# TM4SF20 Transmembrane 4 L6 family member 20 in Homo sapiens

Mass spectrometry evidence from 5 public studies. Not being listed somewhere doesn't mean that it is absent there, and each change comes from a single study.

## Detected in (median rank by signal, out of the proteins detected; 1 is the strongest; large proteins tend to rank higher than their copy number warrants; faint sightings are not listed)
- A549-ACE2 cells (Homo sapiens with Severe acute respiratory syndrome coronavirus 2): #2600 of 5700 (1 study)
- A549-ACE2 cells (Homo sapiens with Severe acute respiratory syndrome-related coronavirus): #2900 of 5700 (1 study)
- A549-ACE2 cells: #3400 of 5700 (1 study)

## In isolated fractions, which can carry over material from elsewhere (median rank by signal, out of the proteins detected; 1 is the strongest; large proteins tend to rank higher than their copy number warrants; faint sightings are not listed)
- amniotic fluid, extracellular vesicles: #290 of 3400 (2 studies, 120 to 460)

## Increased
- human jejunal enteroids derived from adult stem cells | basal-out suspension culture vs Matrigel culture, both in differentiation medium for 6 days | quantified only in Basal-out enteroids (n=4)
- human jejunal enteroids derived from adult stem cells | apical-out suspension culture vs Matrigel culture, both in differentiation medium for 6 days | quantified only in Apical-out enteroids (n=4)

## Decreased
- human A549-ACE2 cells | DZNep vs vehicle, SARS-CoV-2 infected | 1.6x (n=4)
- extracellular vesicles isolated from human amniotic fluid | term vs second trimester gestation | quantified only in Second trimester (n=6)
- human NCI-H1944 lung adenocarcinoma cells | IFN-γ (24 h) vs no IFN-γ, both with PTP4A1 siRNA | 1.5x (n=3)
- human NCI-H1944 lung adenocarcinoma cells | IFN-γ (48 h) vs no IFN-γ, both with PTP4A1 siRNA | 1.5x (n=3)